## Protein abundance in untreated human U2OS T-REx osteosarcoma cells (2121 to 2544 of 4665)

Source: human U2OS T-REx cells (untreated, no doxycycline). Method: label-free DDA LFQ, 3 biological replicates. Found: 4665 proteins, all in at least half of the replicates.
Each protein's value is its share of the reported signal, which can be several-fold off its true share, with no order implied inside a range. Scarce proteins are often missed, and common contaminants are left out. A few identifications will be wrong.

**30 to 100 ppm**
- ABCD3, ATP-binding cassette sub-family D member 3 [P28288]
- ABRACL, Costars family protein ABRACL [Q9P1F3]
- AIFM2, Ferroptosis suppressor protein 1 [Q9BRQ8]
- APIP, Methylthioribulose-1-phosphate dehydratase [Q96GX9]
- APPL1, DCC-interacting protein 13-alpha [Q9UKG1]
- ARHGEF2, Rho guanine nucleotide exchange factor 2 [Q92974]
- ARMC1, Armadillo repeat-containing protein 1 [Q9NVT9]
- ARMC6, Armadillo repeat-containing protein 6 [Q6NXE6]
- ATP6AP2, Renin receptor [O75787]
- BTAF1, TATA-binding protein-associated factor 172 [O14981]
- BYSL, Bystin [Q13895]
- C8orf82, UPF0598 protein C8orf82 [Q6P1X6]
- CAB39, Calcium-binding protein 39 [Q9Y376]
- CDK9, Cyclin-dependent kinase 9 [P50750]
- CFDP1, Craniofacial development protein 1 [Q9UEE9]
- CHD1L, Chromodomain-helicase-DNA-binding protein 1-like [Q86WJ1]
- COX6C, Cytochrome c oxidase subunit 6C [P09669]
- CPSF1, Cleavage and polyadenylation specificity factor subunit 1 [Q10570]
- CSK, Tyrosine-protein kinase CSK [P41240]
- DCK, Deoxycytidine kinase [P27707]
- DCTD, Deoxycytidylate deaminase [P32321]
- DDAH2, Putative hydrolase DDAH2 [O95865]
- DHX29, ATP-dependent RNA helicase DHX29 [Q7Z478]
- DKC1, H/ACA ribonucleoprotein complex subunit DKC1 [O60832]
- DNAJB4, DnaJ homolog subfamily B member 4 [Q9UDY4]
- ELP2, Elongator complex protein 2 [Q6IA86]
- EMC2, ER membrane protein complex subunit 2 [Q15006]
- EXOSC9, Exosome complex component RRP45 [Q06265]
- FNTA, Protein farnesyltransferase/geranylgeranyltransferase type-1 subunit alpha [P49354]
- FRYL, Protein furry homolog-like [O94915]
- GAN, Gigaxonin [Q9H2C0]
- GGA2, ADP-ribosylation factor-binding protein GGA2 [Q9UJY4]
- GNA11, Guanine nucleotide-binding protein subunit alpha-11 [P29992]
- GNG12, Guanine nucleotide-binding protein G(I)/G(S)/G(O) subunit gamma-12 [Q9UBI6]
- GNG5, Guanine nucleotide-binding protein G(I)/G(S)/G(O) subunit gamma-5 [P63218]
- GNL1, Guanine nucleotide-binding protein-like 1 [P36915]
- GTF2F1, General transcription factor IIF subunit 1 [P35269]
- GTF3C5, General transcription factor 3C polypeptide 5 [Q9Y5Q8]
- HERC4, Probable E3 ubiquitin-protein ligase HERC4 [Q5GLZ8]
- HMBS, Porphobilinogen deaminase [P08397]
- HNRNPH2, Heterogeneous nuclear ribonucleoprotein H2 [P55795]
- HOOK3, Protein Hook homolog 3 [Q86VS8]
- IDH2, Isocitrate dehydrogenase [NADP], mitochondrial [P48735]
- IPO8, Importin-8 [O15397]
- KIAA1143, Uncharacterized protein KIAA1143 [Q96AT1]
- KIF2A, Kinesin-like protein KIF2A [O00139]
- KPNA1, Importin subunit alpha-5 [P52294]
- LARS2, Leucine--tRNA ligase, mitochondrial [Q15031]
- MAGEB2, Melanoma-associated antigen B2 [O15479]
- MAIP1, m-AAA protease-interacting protein 1, mitochondrial [Q8WWC4]
- MARK2, Serine/threonine-protein kinase MARK2 [Q7KZI7]
- MEPCE, 7SK snRNA methylphosphate capping enzyme [Q7L2J0]
- METTL3, N(6)-adenosine-methyltransferase catalytic subunit METTL3 [Q86U44]
- MICALL1, MICAL-like protein 1 [Q8N3F8]
- MOV10, Helicase MOV-10 [Q9HCE1]
- MRPS10, Small ribosomal subunit protein uS10m [P82664]
- MRPS25, Small ribosomal subunit protein mS25 [P82663]
- MYBBP1A, Myb-binding protein 1A [Q9BQG0]
- NIP7, 60S ribosome subunit biogenesis protein NIP7 homolog [Q9Y221]
- NOP58, Nucleolar protein 58 [Q9Y2X3]
- NTPCR, Cancer-related nucleoside-triphosphatase [Q9BSD7]
- NUMB, Protein numb homolog [P49757]
- NUP160, Nuclear pore complex protein Nup160 [Q12769]
- P3H3, Prolyl 3-hydroxylase 3 [Q8IVL6]
- PCK2, Phosphoenolpyruvate carboxykinase [GTP], mitochondrial [Q16822]
- PDS5B, Sister chromatid cohesion protein PDS5 homolog B [Q9NTI5]
- PFKFB2, 6-phosphofructo-2-kinase/fructose-2,6-bisphosphatase 2 [O60825]
- PI4K2A, Phosphatidylinositol 4-kinase type 2-alpha [Q9BTU6]
- PLP2, Proteolipid protein 2 [Q04941]
- PLRG1, Pleiotropic regulator 1 [O43660]
- POLD2, DNA polymerase delta subunit 2 [P49005]
- POLR2J/POLR2J3/POLR2J2, DNA-directed RNA polymerase II subunit RPB11-a [P52435]
- PPCS, Phosphopantothenate--cysteine ligase [Q9HAB8]
- PPP6R3, Serine/threonine-protein phosphatase 6 regulatory subunit 3 [Q5H9R7]
- PTPRF, Receptor-type tyrosine-protein phosphatase F [P10586]
- PUS1, Pseudouridylate synthase 1 homolog [Q9Y606]
- PVR, Poliovirus receptor [P15151]
- PWP1, Periodic tryptophan protein 1 homolog [Q13610]
- RBM14, RNA-binding protein 14 [Q96PK6]
- RBM17, Splicing factor 45 [Q96I25]
- RIN1, Ras and Rab interactor 1 [Q13671]
- SDF2L1, Stromal cell-derived factor 2-like protein 1 [Q9HCN8]
- SLC16A1, Monocarboxylate transporter 1 [P53985]
- SLC25A10, Mitochondrial dicarboxylate carrier [Q9UBX3]
- SLC35A4, SLC35A4 upstream open reading frame protein [L0R6Q1]
- SNRPA, U1 small nuclear ribonucleoprotein A [P09012]
- SPTLC1, Serine palmitoyltransferase 1 [O15269]
- SRSF7, Serine/arginine-rich splicing factor 7 [Q16629]
- STAMBP, STAM-binding protein [O95630]
- STXBP2, Syntaxin-binding protein 2 [Q15833]
- TCP11L1, T-complex protein 11-like protein 1 [Q9NUJ3]
- TMEM214, Transmembrane protein 214 [Q6NUQ4]
- TP53RK, EKC/KEOPS complex subunit TP53RK [Q96S44]
- TRIP11, Thyroid receptor-interacting protein 11 [Q15643]
- UBAP2, Ubiquitin-associated protein 2 [Q5T6F2]
- UBE2G2, Ubiquitin-conjugating enzyme E2 G2 [P60604]
- UBE3A, Ubiquitin-protein ligase E3A [Q05086]
- UBL4A, Ubiquitin-like protein 4A [P11441]
- USP24, Ubiquitin carboxyl-terminal hydrolase 24 [Q9UPU5]
- USP39, Ubiquitin carboxyl-terminal hydrolase 39 [Q53GS9]
- YAP1, Transcriptional coactivator YAP1 [P46937]
- ZNRD2, Protein ZNRD2 [O60232]

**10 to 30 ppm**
- AACS, Acetoacetyl-CoA synthetase [Q86V21]
- AAGAB, Alpha- and gamma-adaptin-binding protein p34 [Q6PD74]
- AAK1, AP2-associated protein kinase 1 [Q2M2I8]
- AAMP, Angio-associated migratory cell protein [Q13685]
- AAR2, Protein AAR2 homolog [Q9Y312]
- ABHD11, sn-1-specific diacylglycerol lipase ABHD11 [Q8NFV4]
- ABLIM1, Actin-binding LIM protein 1 [O14639]
- ABRAXAS2, BRISC complex subunit Abraxas 2 [Q15018]
- ACAD9, Complex I assembly factor ACAD9, mitochondrial [Q9H845]
- ACADSB, Short/branched chain specific acyl-CoA dehydrogenase, mitochondrial [P45954]
- ACSL1, Long-chain-fatty-acid--CoA ligase 1 [P33121]
- ADA, Adenosine deaminase [P00813]
- ADD1, Alpha-adducin [P35611]
- AFG2A, ATPase family gene 2 protein homolog A [Q8NB90]
- AGL, Glycogen debranching enzyme [P35573]
- ALDH4A1, Delta-1-pyrroline-5-carboxylate dehydrogenase, mitochondrial [P30038]
- AMDHD2, N-acetylglucosamine-6-phosphate deacetylase [Q9Y303]
- APC, Adenomatous polyposis coli protein [P25054]
- ARFGAP3, ADP-ribosylation factor GTPase-activating protein 3 [Q9NP61]
- ARFGEF2, Brefeldin A-inhibited guanine nucleotide-exchange protein 2 [Q9Y6D5]
- ARHGAP29, Rho GTPase-activating protein 29 [Q52LW3]
- ARMC8, Armadillo repeat-containing protein 8 [Q8IUR7]
- ARMCX3, Armadillo repeat-containing X-linked protein 3 [Q9UH62]
- ARPC1A, Actin-related protein 2/3 complex subunit 1A [Q92747]
- ARPC5L, Actin-related protein 2/3 complex subunit 5-like protein [Q9BPX5]
- ASMTL, Probable bifunctional dTTP/UTP pyrophosphatase/methyltransferase protein [O95671]
- ATG9A, Autophagy-related protein 9A [Q7Z3C6]
- ATP6V1D, V-type proton ATPase subunit D [Q9Y5K8]
- BCLAF1, Bcl-2-associated transcription factor 1 [Q9NYF8]
- BIN1, Myc box-dependent-interacting protein 1 [O00499]
- BMI1, Polycomb complex protein BMI-1 [P35226]
- BPNT2, Golgi-resident adenosine 3',5'-bisphosphate 3'-phosphatase [Q9NX62]
- BTF3L4, Transcription factor BTF3 homolog 4 [Q96K17]
- CAMK2D, Calcium/calmodulin-dependent protein kinase type II subunit delta [Q13557]
- CASP7, Caspase-7 [P55210]
- CASP8, Caspase-8 [Q14790]
- CCDC22, Coiled-coil domain-containing protein 22 [O60826]
- CCDC25, Coiled-coil domain-containing protein 25 [Q86WR0]
- CCDC50, Coiled-coil domain-containing protein 50 [Q8IVM0]
- CCNT1, Cyclin-T1 [O60563]
- CCZ1/CCZ1B, Vacuolar fusion protein CCZ1 homolog [P86791]
- CDA, Cytidine deaminase [P32320]
- CDC42EP4, Cdc42 effector protein 4 [Q9H3Q1]
- CDK4, Cyclin-dependent kinase 4 [P11802]
- CDK5RAP3, CDK5 regulatory subunit-associated protein 3 [Q96JB5]
- CDK7, Cyclin-dependent kinase 7 [P50613]
- CEP170, Centrosomal protein of 170 kDa [Q5SW79]
- CEP192, Centrosomal protein of 192 kDa [Q8TEP8]
- CHERP, Calcium homeostasis endoplasmic reticulum protein [Q8IWX8]
- CHML, Rab proteins geranylgeranyltransferase component A 2 [P26374]
- CHRAC1, Chromatin accessibility complex protein 1 [Q9NRG0]
- CISD2, CDGSH iron-sulfur domain-containing protein 2 [Q8N5K1]
- CLNS1A, Methylosome subunit pICln [P54105]
- CLPB, Mitochondrial disaggregase [Q9H078]
- CMC2, COX assembly mitochondrial protein 2 homolog [Q9NRP2]
- CMSS1, Protein CMSS1 [Q9BQ75]
- CMTR1, Cap-specific mRNA (nucleoside-2'-O-)-methyltransferase 1 [Q8N1G2]
- COQ6, Ubiquinone biosynthesis monooxygenase COQ6, mitochondrial [Q9Y2Z9]
- COQ8B, Atypical kinase COQ8B, mitochondrial [Q96D53]
- COQ9, Ubiquinone biosynthesis protein COQ9, mitochondrial [O75208]
- CREBBP, CREB-binding protein [Q92793]
- CTBP1, C-terminal-binding protein 1 [Q13363]
- CTSC, Dipeptidyl peptidase 1 [P53634]
- CTSZ, Cathepsin Z [Q9UBR2]
- CWF19L1, CWF19-like protein 1 [Q69YN2]
- DAZAP1, DAZ-associated protein 1 [Q96EP5]
- DBR1, Lariat debranching enzyme [Q9UK59]
- DCP1B, mRNA-decapping enzyme 1B [Q8IZD4]
- DCPS, m7GpppX diphosphatase [Q96C86]
- DCTN6, Dynactin subunit 6 [O00399]
- DCUN1D5, DCN1-like protein 5 [Q9BTE7]
- DDI2, Protein DDI1 homolog 2 [Q5TDH0]
- DDX18, ATP-dependent RNA helicase DDX18 [Q9NVP1]
- DDX27, Probable ATP-dependent RNA helicase DDX27 [Q96GQ7]
- DEK, Protein DEK [P35659]
- DERA, Deoxyribose-phosphate aldolase [Q9Y315]
- DHPS, Deoxyhypusine synthase [P49366]
- DHX36, ATP-dependent DNA/RNA helicase DHX36 [Q9H2U1]
- DIS3L2, DIS3-like exonuclease 2 [Q8IYB7]
- DLG1, Disks large homolog 1 [Q12959]
- DNAJC19, Mitochondrial import inner membrane translocase subunit TIM14 [Q96DA6]
- DPP9, Dipeptidyl peptidase 9 [Q86TI2]
- DYNLRB1/DYNLRB2, Dynein light chain roadblock-type 1 [Q9NP97]
- EARS2, Nondiscriminating glutamyl-tRNA synthetase EARS2, mitochondrial [Q5JPH6]
- EHBP1L1, EH domain-binding protein 1-like protein 1 [Q8N3D4]
- EIF2D, Eukaryotic translation initiation factor 2D [P41214]
- EIF4E2, Eukaryotic translation initiation factor 4E type 2 [O60573]
- ELAVL1, ELAV-like protein 1 [Q15717]
- EMC7, Endoplasmic reticulum membrane protein complex subunit 7 [Q9NPA0]
- ERAL1, GTPase Era, mitochondrial [O75616]
- ERAP1, Endoplasmic reticulum aminopeptidase 1 [Q9NZ08]
- EXOC8, Exocyst complex component 8 [Q8IYI6]
- EXOSC10, Exosome complex component 10 [Q01780]
- EXOSC2, Exosome complex component RRP4 [Q13868]
- FAM120A, Constitutive coactivator of PPAR-gamma-like protein 1 [Q9NZB2]
- FAM98A, Protein FAM98A [Q8NCA5]
- FASTKD2, FAST kinase domain-containing protein 2, mitochondrial [Q9NYY8]
- FBL, rRNA 2'-O-methyltransferase fibrillarin [P22087]
- FECH, Ferrochelatase, mitochondrial [P22830]
- FUBP3, Far upstream element-binding protein 3 [Q96I24]
- GALNT7, N-acetylgalactosaminyltransferase 7 [Q86SF2]
- GATAD2B, Transcriptional repressor p66-beta [Q8WXI9]
- GCC2, GRIP and coiled-coil domain-containing protein 2 [Q8IWJ2]
- GCDH, Glutaryl-CoA dehydrogenase, mitochondrial [Q92947]
- GGA3, ADP-ribosylation factor-binding protein GGA3 [Q9NZ52]
- GINS1, DNA replication complex GINS protein PSF1 [Q14691]
- GLMN, Glomulin [Q92990]
- GLRX5, Glutaredoxin-related protein 5, mitochondrial [Q86SX6]
- GMDS, GDP-mannose 4,6 dehydratase [O60547]
- GNAI3, Guanine nucleotide-binding protein G(i) subunit alpha-3 [P08754]
- GNPDA2, Glucosamine-6-phosphate deaminase 2 [Q8TDQ7]
- GOLGA3, Golgin subfamily A member 3 [Q08378]
- GOSR1, Golgi SNAP receptor complex member 1 [O95249]
- GRIPAP1, GRIP1-associated protein 1 [Q4V328]
- GRN, Progranulin [P28799]
- GTF2E1, General transcription factor IIE subunit 1 [P29083]
- GTF2E2, Transcription initiation factor IIE subunit beta [P29084]
- GUF1, Translation factor GUF1, mitochondrial [Q8N442]
- GXYLT1, Glucoside xylosyltransferase 1 [Q4G148]
- H1-1, Histone H1.1 [Q02539]
- HAGH, Hydroxyacylglutathione hydrolase, mitochondrial [Q16775]
- HARS2, Histidine--tRNA ligase, mitochondrial [P49590]
- HDHD2, Haloacid dehalogenase-like hydrolase domain-containing protein 2 [Q9H0R4]
- HEBP2, Heme-binding protein 2 [Q9Y5Z4]
- HINT2, Adenosine 5'-monophosphoramidase HINT2 [Q9BX68]
- HNRNPLL, Heterogeneous nuclear ribonucleoprotein L-like [Q8WVV9]
- HSDL1, Inactive hydroxysteroid dehydrogenase-like protein 1 [Q3SXM5]
- HSF1, Heat shock factor protein 1 [Q00613]
- HSPA14, Heat shock 70 kDa protein 14 [Q0VDF9]
- HSPE1-MOB4, 10 kDa heat shock protein, mitochondrial [S4R3N1]
- IDH3G, Isocitrate dehydrogenase [NAD] subunit gamma, mitochondrial [P51553]
- IDI1, Isopentenyl-diphosphate Delta-isomerase 1 [Q13907]
- INPP4A, Inositol polyphosphate-4-phosphatase type I A [Q96PE3]
- INTS13, Integrator complex subunit 13 [Q9NVM9]
- INTS9, Integrator complex subunit 9 [Q9NV88]
- IPO11, Importin-11 [Q9UI26]
- IRF2BP2, Interferon regulatory factor 2-binding protein 2 [Q7Z5L9]
- ISOC2, Isochorismatase domain-containing protein 2 [Q96AB3]
- KATNAL2, Katanin p60 ATPase-containing subunit A-like 2 [Q8IYT4]
- KCMF1, E3 ubiquitin-protein ligase KCMF1 [Q9P0J7]
- KGD4, Alpha-ketoglutarate dehydrogenase component 4 [P82909]
- KIAA1217, Sickle tail protein homolog [Q5T5P2]
- KIF3A, Kinesin-like protein KIF3A [Q9Y496]
- KIF3B, Kinesin-like protein KIF3B [O15066]
- KNTC1, Kinetochore-associated protein 1 [P50748]
- LAMTOR1, Ragulator complex protein LAMTOR1 [Q6IAA8]
- LARP4, La-related protein 4 [Q71RC2]
- LARP7, La-related protein 7 [Q4G0J3]
- LCMT1, Leucine carboxyl methyltransferase 1 [Q9UIC8]
- LCP1, Plastin-2 [P13796]
- LRRFIP2, Leucine-rich repeat flightless-interacting protein 2 [Q9Y608]
- LZTFL1, Leucine zipper transcription factor-like protein 1 [Q9NQ48]
- M0QYT0, RRM domain-containing protein
- MAGEA1, Melanoma-associated antigen 1 [P43355]
- MAP1A, Microtubule-associated protein 1A [P78559]
- MAPRE3, Microtubule-associated protein RP/EB family member 3 [Q9UPY8]
- MCAT, Malonyl-CoA-acyl carrier protein transacylase, mitochondrial [Q8IVS2]
- MDN1, Midasin [Q9NU22]
- MED20, Mediator of RNA polymerase II transcription subunit 20 [Q9H944]
- METTL17, Ribosome assembly protein METTL17, mitochondrial [Q9H7H0]
- MGME1, Mitochondrial genome maintenance exonuclease 1 [Q9BQP7]
- MIX23, Protein MIX23 [Q4VC31]
- MMUT, Methylmalonyl-CoA mutase, mitochondrial [P22033]
- MNAT1, CDK-activating kinase assembly factor MAT1 [P51948]
- MRPL14, Large ribosomal subunit protein uL14m [Q6P1L8]
- MRPL16, Large ribosomal subunit protein uL16m [Q9NX20]
- MRPL19, Large ribosomal subunit protein bL19m [P49406]
- MRPL27, Large ribosomal subunit protein bL27m [Q9P0M9]
- MRPL38, Large ribosomal subunit protein mL38 [Q96DV4]
- MRPL41, Large ribosomal subunit protein mL41 [Q8IXM3]
- MRPL49, Large ribosomal subunit protein mL49 [Q13405]
- MRPS18A, Large ribosomal subunit protein mL66 [Q9NVS2]
- MRPS31, Small ribosomal subunit protein mS31 [Q92665]
- MYO9A, Unconventional myosin-IXa [B2RTY4]
- NAA25, N-alpha-acetyltransferase 25, NatB auxiliary subunit [Q14CX7]
- NCBP1, Nuclear cap-binding protein subunit 1 [Q09161]
- NDRG2, Protein NDRG2 [Q9UN36]
- NDUFAF2, NADH dehydrogenase [ubiquinone] 1 alpha subcomplex assembly factor 2 [Q8N183]
- NDUFB6, NADH dehydrogenase [ubiquinone] 1 beta subcomplex subunit 6 [O95139]
- NDUFS2, NADH dehydrogenase [ubiquinone] iron-sulfur protein 2, mitochondrial [O75306]
- NDUFV1, NADH dehydrogenase [ubiquinone] flavoprotein 1, mitochondrial [P49821]
- NEDD4, E3 ubiquitin-protein ligase NEDD4 [P46934]
- NF1, Neurofibromin [P21359]
- NFS1, Cysteine desulfurase [Q9Y697]
- NR2C1, Nuclear receptor subfamily 2 group C member 1 [P13056]
- NUBP1, Cytosolic Fe-S cluster assembly factor NUBP1 [P53384]
- NUP107, Nuclear pore complex protein Nup107 [P57740]
- NUP43, Nucleoporin Nup43 [Q8NFH3]
- NUP58, Nucleoporin p58/p45 [Q9BVL2]
- OSBPL10, Oxysterol-binding protein-related protein 10 [Q9BXB5]
- OTULIN, Ubiquitin thioesterase otulin [Q96BN8]
- PABPN1/BCL2L2, Polyadenylate-binding protein 2 [Q86U42]
- PAK1, Serine/threonine-protein kinase PAK 1 [Q13153]
- PARD3, Partitioning defective 3 homolog [Q8TEW0]
- PARP9, Protein mono-ADP-ribosyltransferase PARP9 [Q8IXQ6]
- PATL1, Protein PAT1 homolog 1 [Q86TB9]
- PDCD10, Programmed cell death protein 10 [Q9BUL8]
- PDCD2L, Programmed cell death protein 2-like [Q9BRP1]
- PDXDC1, Pyridoxal-dependent decarboxylase domain-containing protein 1 [Q6P996]
- PDXP, Chronophin [Q96GD0]
- PEX5, Peroxisomal targeting signal 1 receptor [P50542]
- PGAM5, Serine/threonine-protein phosphatase PGAM5, mitochondrial [Q96HS1]
- PHF6, PHD finger protein 6 [Q8IWS0]
- PHKA1, Phosphorylase b kinase regulatory subunit alpha, skeletal muscle isoform [P46020]
- PHLDB1, Pleckstrin homology-like domain family B member 1 [Q86UU1]
- PIGS, GPI-anchor transamidase component PIGS [Q96S52]
- PIGT, GPI-anchor transamidase component PIGT [Q969N2]
- PITRM1, Presequence protease, mitochondrial [Q5JRX3]
- PLEK2, Pleckstrin-2 [Q9NYT0]
- PLEKHA5, Pleckstrin homology domain-containing family A member 5 [Q9HAU0]
- PLS1, Plastin-1 [Q14651]
- POLR1C, DNA-directed RNA polymerases I and III subunit RPAC1 [O15160]
- POLR3C, DNA-directed RNA polymerase III subunit RPC3 [Q9BUI4]
- PON2, Serum paraoxonase/arylesterase 2 [Q15165]
- PPIL3, Peptidyl-prolyl cis-trans isomerase-like 3 [Q9H2H8]
- PPIL4, Peptidyl-prolyl cis-trans isomerase-like 4 [Q8WUA2]
- PPM1B, Protein phosphatase 1B [O75688]
- PPP1R2/PPP1R2B, Protein phosphatase inhibitor 2 [P41236]
- PPP4C, Serine/threonine-protein phosphatase 4 catalytic subunit [P60510]
- PPP4R3A, Serine/threonine-protein phosphatase 4 regulatory subunit 3A [Q6IN85]
- PREB, Guanine nucleotide-exchange factor SEC12 [Q9HCU5]
- PRPF31, U4/U6 small nuclear ribonucleoprotein Prp31 [Q8WWY3]
- PSME4, Proteasome activator complex subunit 4 [Q14997]
- PTER, N-acetyltaurine hydrolase [Q96BW5]
- PTPN12, Tyrosine-protein phosphatase non-receptor type 12 [Q05209]
- QSOX2, Sulfhydryl oxidase 2 [Q6ZRP7]
- RAB31, Ras-related protein Rab-31 [Q13636]
- RABEP1, Rab GTPase-binding effector protein 1 [Q15276]
- RABGGTB, Geranylgeranyl transferase type-2 subunit beta [P53611]
- RACGAP1, Rac GTPase-activating protein 1 [Q9H0H5]
- RAD21, Double-strand-break repair protein rad21 homolog [O60216]
- RANBP10, Ran-binding protein 10 [Q6VN20]
- RBBP5, Retinoblastoma-binding protein 5 [Q15291]
- RDH14, Retinol dehydrogenase 14 [Q9HBH5]
- RFC1, Replication factor C subunit 1 [P35251]
- RIPK1, Receptor-interacting serine/threonine-protein kinase 1 [Q13546]
- RNASEH2A, Ribonuclease H2 subunit A [O75792]
- RRAS2, Ras-related protein R-Ras2 [P62070]
- RRBP1, Ribosome-binding protein 1 [Q9P2E9]
- RTCA, RNA 3'-terminal phosphate cyclase [O00442]
- SAR1B, Small COPII coat GTPase SAR1B [Q9Y6B6]
- SBNO1, Protein strawberry notch homolog 1 [A3KN83]
- SCAMP3, Secretory carrier-associated membrane protein 3 [O14828]
- SDAD1, Protein SDA1 homolog [Q9NVU7]
- SDSL, Serine dehydratase-like [Q96GA7]
- SEC14L2, SEC14-like protein 2 [O76054]
- SEC61B, Protein transport protein Sec61 subunit beta [P60468]
- SEC61G, Protein transport protein Sec61 subunit gamma [P60059]
- SEPTIN5, Septin-5 [Q99719]
- SERPINB1, Leukocyte elastase inhibitor [P30740]
- SH3KBP1, SH3 domain-containing kinase-binding protein 1 [Q96B97]
- SHCBP1, SHC SH2 domain-binding protein 1 [Q8NEM2]
- SLAIN2, SLAIN motif-containing protein 2 [Q9P270]
- SLC25A1, Tricarboxylate transport protein, mitochondrial [P53007]
- SLC30A1, Proton-coupled zinc antiporter SLC30A1 [Q9Y6M5]
- SMAD3, Mothers against decapentaplegic homolog 3 [P84022]
- SMAD5/SMAD1, Mothers against decapentaplegic homolog 5 [Q99717]
- SMAP1, Stromal membrane-associated protein 1 [Q8IYB5]
- SMARCB1, SWI/SNF-related matrix-associated actin-dependent regulator of chromatin subfamily B member 1 [Q12824]
- SMARCD2, SWI/SNF-related matrix-associated actin-dependent regulator of chromatin subfamily D member 2 [Q92925]
- SMG1, Serine/threonine-protein kinase SMG1 [Q96Q15]
- SNRNP40, U5 small nuclear ribonucleoprotein 40 kDa protein [Q96DI7]
- SNRPC, U1 small nuclear ribonucleoprotein C [P09234]
- SNX17, Sorting nexin-17 [Q15036]
- SOAT1, Sterol O-acyltransferase 1 [P35610]
- SPAG7, Sperm-associated antigen 7 [O75391]
- SPART, Spartin [Q8N0X7]
- SPATS2L, SPATS2-like protein [Q9NUQ6]
- SPTLC2, Serine palmitoyltransferase 2 [O15270]
- SQLE, Squalene monooxygenase [Q14534]
- SRA1, Steroid receptor RNA activator 1 [Q9HD15]
- SRGAP2/SRGAP2B, SLIT-ROBO Rho GTPase-activating protein 2 [O75044]
- SRXN1, Sulfiredoxin-1 [Q9BYN0]
- STK4, Serine/threonine-protein kinase 4 [Q13043]
- SUMO3, Small ubiquitin-related modifier 3 [P55854]
- SUPV3L1, ATP-dependent RNA helicase SUPV3L1, mitochondrial [Q8IYB8]
- TAB1, TGF-beta-activated kinase 1 and MAP3K7-binding protein 1 [Q15750]
- TBC1D13, TBC1 domain family member 13 [Q9NVG8]
- TBC1D15, TBC1 domain family member 15 [Q8TC07]
- TBL2, Transducin beta-like protein 2 [Q9Y4P3]
- THUMPD3, tRNA (guanine(6)-N(2))-methyltransferase THUMP3 [Q9BV44]
- THYN1, Thymocyte nuclear protein 1 [Q9P016]
- TIMM10, Mitochondrial import inner membrane translocase subunit Tim10 [P62072]
- TIMM23/TIMM23B, Mitochondrial import inner membrane translocase subunit Tim23 [O14925]
- TIMM8A, Mitochondrial import inner membrane translocase subunit Tim8 A [O60220]
- TLK2, Serine/threonine-protein kinase tousled-like 2 [Q86UE8]
- TM9SF2, Transmembrane 9 superfamily member 2 [Q99805]
- TMPO, Lamina-associated polypeptide 2, isoform alpha [P42166]
- TMX2, Thioredoxin-related transmembrane protein 2 [Q9Y320]
- TPRKB, EKC/KEOPS complex subunit TPRKB [Q9Y3C4]
- TRIM21, E3 ubiquitin-protein ligase TRIM21 [P19474]
- TRIM32, E3 ubiquitin-protein ligase TRIM32 [Q13049]
- TRIM33, E3 ubiquitin-protein ligase TRIM33 [Q9UPN9]
- TRMT61A, tRNA (adenine(58)-N(1))-methyltransferase catalytic subunit TRMT61A [Q96FX7]
- TRNT1, CCA tRNA nucleotidyltransferase 1, mitochondrial [Q96Q11]
- TRUB1, Pseudouridylate synthase TRUB1 [Q8WWH5]
- TTI1, TELO2-interacting protein 1 homolog [O43156]
- TUBGCP3, Gamma-tubulin complex component 3 [Q96CW5]
- TXN2, Thioredoxin, mitochondrial [Q99757]
- UAP1L1, UDP-N-acetylhexosamine pyrophosphorylase-like protein 1 [Q3KQV9]
- UBE2V2, Ubiquitin-conjugating enzyme E2 variant 2 [Q15819]
- UCK2, Uridine-cytidine kinase 2 [Q9BZX2]
- UPP1, Uridine phosphorylase 1 [Q16831]
- USP10, Ubiquitin carboxyl-terminal hydrolase 10 [Q14694]
- UTP4, U3 small nucleolar RNA-associated protein 4 homolog [Q969X6]
- VPS16, Vacuolar protein sorting-associated protein 16 homolog [Q9H269]
- VPS33A, Vacuolar protein sorting-associated protein 33A [Q96AX1]
- VPS36, Vacuolar protein-sorting-associated protein 36 [Q86VN1]
- VTI1B, Vesicle transport through interaction with t-SNAREs homolog 1B [Q9UEU0]
- WAPL, Wings apart-like protein homolog [Q7Z5K2]
- WASF2, Actin-binding protein WASF2 [Q9Y6W5]
- WASH3P/WASH2P/WASHC1/…, Putative WAS protein family homolog 3 [C4AMC7]
- WDR43, WD repeat-containing protein 43 [Q15061]
- WDR45, WD repeat domain phosphoinositide-interacting protein 4 [Q9Y484]
- WIPI2, WD repeat domain phosphoinositide-interacting protein 2 [Q9Y4P8]
- WRAP53, Telomerase Cajal body protein 1 [Q9BUR4]
- XAB2, Pre-mRNA-splicing factor SYF1 [Q9HCS7]
- ZC3H4, Zinc finger CCCH domain-containing protein 4 [Q9UPT8]
- ZC3HAV1L, Zinc finger CCCH-type antiviral protein 1-like [Q96H79]
- ZFPL1, Zinc finger protein-like 1 [O95159]
- ZPR1, Zinc finger protein ZPR1 [O75312]
- ZWILCH, Protein zwilch homolog [Q9H900]